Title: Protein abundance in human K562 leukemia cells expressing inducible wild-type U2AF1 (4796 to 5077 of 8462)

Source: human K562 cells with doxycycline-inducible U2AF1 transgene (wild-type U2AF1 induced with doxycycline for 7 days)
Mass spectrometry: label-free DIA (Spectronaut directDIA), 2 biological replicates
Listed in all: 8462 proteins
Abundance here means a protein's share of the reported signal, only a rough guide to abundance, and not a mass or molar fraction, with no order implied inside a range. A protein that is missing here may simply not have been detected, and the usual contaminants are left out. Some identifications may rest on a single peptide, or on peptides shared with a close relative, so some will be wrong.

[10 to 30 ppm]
gene	protein_name
ABHD12	Lysophosphatidylserine lipase ABHD12
AFG1L	AFG1-like ATPase
AIG1	Androgen-induced gene 1 protein
ALDH6A1	Methylmalonate-semialdehyde/malonate-semialdehyde dehydrogenase [acylating], mitochondrial
ANKLE2	Ankyrin repeat and LEM domain-containing protein 2
ANKRD13A	Ankyrin repeat domain-containing protein 13A
ANKRD54	Ankyrin repeat domain-containing protein 54
ARHGAP12	Rho GTPase-activating protein 12
ARHGAP9	Rho GTPase-activating protein 9
ARHGEF11	Rho guanine nucleotide exchange factor 11
ARRDC1	Arrestin domain-containing protein 1
ASDURF	ASNSD1 upstream open reading frame protein
ASL	Argininosuccinate lyase
ATF7IP	Activating transcription factor 7-interacting protein 1
ATR	Serine/threonine-protein kinase ATR
BAD	Bcl2-associated agonist of cell death
BCAR1	Breast cancer anti-estrogen resistance protein 1
BCKDK	Branched-chain alpha-ketoacid dehydrogenase kinase
BET1L	BET1-like protein
BLTP2	Bridge-like lipid transfer protein family member 2
BMI1	Polycomb complex protein BMI-1
BRMS1	Breast cancer metastasis-suppressor 1
C1orf50	Uncharacterized protein C1orf50
C2CD5	C2 domain-containing protein 5
C2CD6	Cation channel sperm-associated targeting subunit tau
C9orf40	Uncharacterized protein C9orf40
CABIN1	Calcineurin-binding protein cabin-1
CASC3	Protein CASC3
CCND3	G1/S-specific cyclin-D3
CCNT1	Cyclin-T1
CD44	CD44 antigen
CD53	Leukocyte surface antigen CD53
CDC42SE2	CDC42 small effector protein 2
CDKN2C	Cyclin-dependent kinase 4 inhibitor C
CEBPZOS	Protein CEBPZOS
CENPP	Centromere protein P
CHD2	Chromodomain-helicase-DNA-binding protein 2
CIB1	Calcium and integrin-binding protein 1
CLEC16A	Protein CLEC16A
CLK2	Dual specificity protein kinase CLK2
CLK3	Dual specificity protein kinase CLK3
CNST	Consortin
COLGALT2	Procollagen galactosyltransferase 2
COMMD3	COMM domain-containing protein 3
CORO2A	Coronin-2A
COX11	Cytochrome c oxidase assembly protein COX11, mitochondrial
CRCP	DNA-directed RNA polymerase III subunit RPC9
CREBBP	CREB-binding protein
CRELD2	Protein disulfide isomerase CRELD2
CSPP1	Centrosome and spindle pole-associated protein 1
D2HGDH	D-2-hydroxyglutarate dehydrogenase, mitochondrial
DCAF11	DDB1- and CUL4-associated factor 11
DCAF5	DDB1- and CUL4-associated factor 5
DDB2	DNA damage-binding protein 2
DENND10	DENN domain-containing protein 10
DHX40	Probable ATP-dependent RNA helicase DHX40
DNA2	DNA replication ATP-dependent helicase/nuclease DNA2
DNAJC17	DnaJ homolog subfamily C member 17
DNMBP	Dynamin-binding protein
DNMT3B	DNA (cytosine-5)-methyltransferase 3B
DNTTIP1	Deoxynucleotidyltransferase terminal-interacting protein 1
DOCK11	Dedicator of cytokinesis protein 11
DOCK6	Dedicator of cytokinesis protein 6
DOCK9	Dedicator of cytokinesis protein 9
DPH3	Diphthamide biosynthesis protein 3
DPY19L1	Protein C-mannosyl-transferase DPY19L1
DVL2	Segment polarity protein dishevelled homolog DVL-2
ECHDC3	Enoyl-CoA hydratase domain-containing protein 3, mitochondrial
EIF2AK1	Eukaryotic translation initiation factor 2-alpha kinase 1
ENO3	Beta-enolase
EP400P1	Putative EP400-like protein
ERGIC3	Endoplasmic reticulum-Golgi intermediate compartment protein 3
FADS3	Fatty acid desaturase 3
FAM32A	Protein FAM32A
FAM76B	Protein FAM76B
FBXO22	F-box only protein 22
FBXO4	F-box only protein 4
FEZ2	Fasciculation and elongation protein zeta-2
FIRRM	FIGNL1-interacting regulator of recombination and mitosis
FKBPL	FK506-binding protein-like
FMC1	Protein FMC1 homolog
FPGS	Folylpolyglutamate synthase, mitochondrial
FSAF1	40S small subunit processome assembly factor 1
FTH1	Ferritin heavy chain
GAA	Lysosomal alpha-glucosidase
GBE1	1,4-alpha-glucan-branching enzyme
GDAP2	Ganglioside-induced differentiation-associated protein 2
GFM2	Ribosome-releasing factor 2, mitochondrial
GHITM	Growth hormone-inducible transmembrane protein
GLTP	Glycolipid transfer protein
GLUD2	Glutamate dehydrogenase 2, mitochondrial
GMEB1	Glucocorticoid modulatory element-binding protein 1
GOLGA5	Golgin subfamily A member 5
GPSM1	G-protein-signaling modulator 1
GRK6	G protein-coupled receptor kinase 6
GYPC	Glycophorin-C
HAUS6	HAUS augmin-like complex subunit 6
HAUS7	HAUS augmin-like complex subunit 7
HEATR5B	HEAT repeat-containing protein 5B
HEATR6	HEAT repeat-containing protein 6
HEBP1	Heme-binding protein 1
HECTD3	E3 ubiquitin-protein ligase HECTD3
HECTD4	Probable E3 ubiquitin-protein ligase HECTD4
HINT3	Adenosine 5'-monophosphoramidase HINT3
HRAS	GTPase HRas
HSD17B7	3-keto-steroid reductase/17-beta-hydroxysteroid dehydrogenase 7
HSPA1L	Heat shock 70 kDa protein 1-like
ICMT	Protein-S-isoprenylcysteine O-methyltransferase
INTS14	Integrator complex subunit 14
INTS2	Integrator complex subunit 2
IQCB1	IQ calmodulin-binding motif-containing protein 1
ITGAE	Integrin alpha-E
ITPK1	Inositol-tetrakisphosphate 1-kinase
ITPKA	Inositol-trisphosphate 3-kinase A
JMJD4	2-oxoglutarate and iron-dependent oxygenase JMJD4
JTB	Protein JTB
KAT7	Histone acetyltransferase KAT7
KCTD9	BTB/POZ domain-containing protein KCTD9
KDM2B	Lysine-specific demethylase 2B
KDSR	3-ketodihydrosphingosine reductase
KHK	Ketohexokinase
KIFC3	Kinesin-like protein KIFC3
L1RE1	LINE-1 retrotransposable element ORF1 protein
LAMC1	Laminin subunit gamma-1
LDAF1	Lipid droplet assembly factor 1
LETMD1	LETM1 domain-containing protein 1
LLGL1	Lethal(2) giant larvae protein homolog 1
MAP2K3	Dual specificity mitogen-activated protein kinase kinase 3
MAP3K20	Mitogen-activated protein kinase kinase kinase 20
MAX	Protein max
MBD2	Methyl-CpG-binding domain protein 2
MCAM	Cell surface glycoprotein MUC18
MCRIP2	MAPK regulated corepressor interacting protein 2
MED10	Mediator of RNA polymerase II transcription subunit 10
MED21	Mediator of RNA polymerase II transcription subunit 21
MED6	Mediator of RNA polymerase II transcription subunit 6
METTL26	Methyltransferase-like 26
MFF	Mitochondrial fission factor
MFN1	Mitofusin-1
Mgu	Uroporphyrinogen-III synthase
MICOS13	MICOS complex subunit MIC13
MMS22L	Protein MMS22-like
MORF4L1	Mortality factor 4-like protein 1
MRM2	rRNA methyltransferase 2, mitochondrial
MSH3	DNA mismatch repair protein Msh3
MT-ND5	NADH-ubiquinone oxidoreductase chain 5
MTHFSD	Methenyltetrahydrofolate synthase domain-containing protein
MTO1	5-taurinomethyluridine-[tRNA] synthase subunit MTO1, mitochondrial
MUL1	Mitochondrial ubiquitin ligase activator of NFKB 1
MYO18B	Unconventional myosin-XVIIIb
NAB1	NGFI-A-binding protein 1
NAF1	H/ACA ribonucleoprotein complex non-core subunit NAF1
NCAPH2	Condensin-2 complex subunit H2
NCOA1	Nuclear receptor coactivator 1
NDFIP1	NEDD4 family-interacting protein 1
NEDD4	E3 ubiquitin-protein ligase NEDD4
NFIA	Nuclear factor 1 A-type
NFIC	Nuclear factor 1 C-type
NFRKB	Nuclear factor related to kappa-B-binding protein
NME2P1	Putative nucleoside diphosphate kinase
NRBF2	Nuclear receptor-binding factor 2
NUDT9	ADP-ribose pyrophosphatase, mitochondrial
OTUD4	OTU domain-containing protein 4
PAK1	Serine/threonine-protein kinase PAK 1
PARD3	Partitioning defective 3 homolog
PARP10	Protein mono-ADP-ribosyltransferase PARP10
PCLAF	PCNA-associated factor
PCNX3	Pecanex-like protein 3
PHRF1	PHD and RING finger domain-containing protein 1
PI4KB	Phosphatidylinositol 4-kinase beta
PIGA	Phosphatidylinositol N-acetylglucosaminyltransferase subunit A
PIK3CB	Phosphatidylinositol 4,5-bisphosphate 3-kinase catalytic subunit beta isoform
PIK3CG	Phosphatidylinositol 4,5-bisphosphate 3-kinase catalytic subunit gamma isoform
PKN2	Serine/threonine-protein kinase N2
PMS2	Mismatch repair endonuclease PMS2
PNKD	Probable thioesterase PNKD
PNPLA6	Patatin-like phospholipase domain-containing protein 6
PNPLA8	Calcium-independent phospholipase A2-gamma
POGLUT1	Protein O-glucosyltransferase 1
POLR2J	DNA-directed RNA polymerase II subunit RPB11-a
POLR2M	DNA-directed RNA polymerase II subunit GRINL1A, isoforms 4/5
POLR3H	DNA-directed RNA polymerase III subunit RPC8
POM121	Nuclear envelope pore membrane protein POM 121
POMP	Proteasome maturation protein
PPP2R5A	Serine/threonine-protein phosphatase 2A 56 kDa regulatory subunit alpha isoform
PRKAB1	5'-AMP-activated protein kinase subunit beta-1
PRKAB2	5'-AMP-activated protein kinase subunit beta-2
PRMT6	Protein arginine N-methyltransferase 6
PTK2B	Protein-tyrosine kinase 2-beta
PTK7	Inactive tyrosine-protein kinase 7
PXK	PX domain-containing protein kinase-like protein
RABEP2	Rab GTPase-binding effector protein 2
RABGEF1	Rab5 GDP/GTP exchange factor
RAI14	Ankycorbin
RAPGEF1	Rap guanine nucleotide exchange factor 1
RBM23	Probable RNA-binding protein 23
REL	Proto-oncogene c-Rel
REX1BD	Required for excision 1-B domain-containing protein
RMND1	Required for meiotic nuclear division protein 1 homolog
RNASEL	2-5A-dependent ribonuclease
RNF113A	E3 ubiquitin-protein ligase RNF113A
RNF31	E3 ubiquitin-protein ligase RNF31
RPL26L1	Ribosomal protein uL24-like
RXRB	Retinoic acid receptor RXR-beta
SAMHD1	Deoxynucleoside triphosphate triphosphohydrolase SAMHD1
SCO2	Protein SCO2 homolog, mitochondrial
SEL1L	Protein sel-1 homolog 1
SELENOS	Selenoprotein S
SENP2	Sentrin-specific protease 2
SH3BP5L	SH3 domain-binding protein 5-like
SH3PXD2B	SH3 and PX domain-containing protein 2B
SIRT6	NAD-dependent protein deacylase sirtuin-6
SKA2	Spindle and kinetochore-associated protein 2
SLC25A46	Mitochondrial outer membrane protein SLC25A46
SLC30A5	Proton-coupled zinc antiporter SLC30A5
SLC30A9	Proton-coupled zinc antiporter SLC30A9, mitochondrial
SLC33A1	Acetyl-coenzyme A transporter 1
SLC35A4	SLC35A4 upstream open reading frame protein
SLC4A2	Anion exchange protein 2
SLMAP	Sarcolemmal membrane-associated protein
SMAD4	Mothers against decapentaplegic homolog 4
SMCR8	Guanine nucleotide exchange protein SMCR8
SMG1	Serine/threonine-protein kinase SMG1
SNX8	Sorting nexin-8
SOCS2	Suppressor of cytokine signaling 2
SOS1	Son of sevenless homolog 1
SP3	Transcription factor Sp3
SPART	Spartin
SPIN4	Spindlin-4
SS18	Protein SSXT
STAR	Steroidogenic acute regulatory protein, mitochondrial
STX16	Syntaxin-16
STX18	Syntaxin-18
SUN2	SUN domain-containing protein 2
SVBP	Small vasohibin-binding protein
SYNRG	Synergin gamma
TAF10	Transcription initiation factor TFIID subunit 10
TAL1	T-cell acute lymphocytic leukemia protein 1
TBP	TATA-box-binding protein
THAP11	THAP domain-containing protein 11
THNSL1	Threonine synthase-like 1
TLE5	TLE family member 5
TMED1	Transmembrane emp24 domain-containing protein 1
TMEM201	Transmembrane protein 201
TMEM208	Transmembrane protein 208
TMEM38B	Trimeric intracellular cation channel type B
TMOD2	Tropomodulin-2
TMX4	Thioredoxin-related transmembrane protein 4
TNFRSF8	Tumor necrosis factor receptor superfamily member 8
TRAPPC2/TRAPPC2B	Trafficking protein particle complex subunit 2
TRIM47	E3 ubiquitin-protein ligase TRIM47
TRNAU1AP	tRNA selenocysteine 1-associated protein 1
TROAP	Tastin
TRPT1	tRNA 2'-phosphotransferase 1
TSEN54	tRNA-splicing endonuclease subunit Sen54
TTC5	Tetratricopeptide repeat protein 5
TXNL4B	Thioredoxin-like protein 4B
USP34	Ubiquitin carboxyl-terminal hydrolase 34
VAMP3	Vesicle-associated membrane protein 3
VMA12	Vacuolar ATPase assembly protein VMA12
VPS37A	Vacuolar protein sorting-associated protein 37A
VPS41	Vacuolar protein sorting-associated protein 41 homolog
VSNL1/HPCAL4	Visinin-like protein 1
VTI1A	Vesicle transport through interaction with t-SNAREs homolog 1A
VWA5A	von Willebrand factor A domain-containing protein 5A
WAC	WW domain-containing adapter protein with coiled-coil
WAS	Actin nucleation-promoting factor WAS
WDR37	WD repeat-containing protein 37
WDR59	GATOR2 complex protein WDR59
WEE1	Wee1-like protein kinase
WRAP53	Telomerase Cajal body protein 1
WRAP73	WD repeat-containing protein WRAP73
XPR1	Solute carrier family 53 member 1
ZAP70	Tyrosine-protein kinase ZAP-70
ZC3H8	Zinc finger CCCH domain-containing protein 8
ZCRB1	Zinc finger CCHC-type and RNA-binding motif-containing protein 1
ZDHHC5	Palmitoyltransferase ZDHHC5
ZFP91	E3 ubiquitin-protein ligase ZFP91
ZNF512B	Zinc finger protein 512B
ZNF670	Zinc finger protein 670
ZNF692	Zinc finger protein 692
ZNRF2	E3 ubiquitin-protein ligase ZNRF2